Title: SLC25A12, Solute carrier family 25 member 12, Macaca fascicularis [A0A2K5W4N3]

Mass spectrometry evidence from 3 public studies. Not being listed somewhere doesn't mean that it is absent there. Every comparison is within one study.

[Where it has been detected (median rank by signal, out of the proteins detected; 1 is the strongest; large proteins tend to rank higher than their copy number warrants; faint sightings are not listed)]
* cerebral cortex; rank 300 of 5300 (1 study)
* spinal cord; rank 410 of 5200 (1 study)
* sperm; rank 710 of 1500 (1 study)

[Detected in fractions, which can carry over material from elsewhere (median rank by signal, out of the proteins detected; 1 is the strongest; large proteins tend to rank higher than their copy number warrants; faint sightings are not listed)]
* cerebral cortex, synaptosomes; rank 400 of 7900 (1 study)